== Arabidopsis thaliana At4g09620 (Uncharacterized protein At4g09620) [AT4G09620] ==

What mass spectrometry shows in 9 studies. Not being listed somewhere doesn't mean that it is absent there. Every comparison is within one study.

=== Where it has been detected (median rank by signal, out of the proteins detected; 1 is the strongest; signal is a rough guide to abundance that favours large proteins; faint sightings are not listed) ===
  leaf  no. 1800 of 3000 (3 studies, 1800 to 2200)
  seedling  no. 2100 of 3800 (3 studies, 1800 to 2300)

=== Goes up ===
  carbon starvation vs control with carbon, in atg8 nine-gene mutant — Arabidopsis thaliana plants — 1.5× (n=4)

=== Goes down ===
  ciaf1-1 mutant vs wild type Col-0 — leaves of mature rosette of Arabidopsis thaliana — 1.3× (n=2)
  pNHP1 line vs wild type — leaves of 28-day-old Arabidopsis thaliana plants — 2.2× (n=3)
  pNHP2 line vs wild type — leaves of 28-day-old Arabidopsis thaliana plants — 2.1× (n=3)
  nitrogen starvation vs control with nitrogen, in atg5 knockout — Arabidopsis thaliana plants — 1.6× (n=4)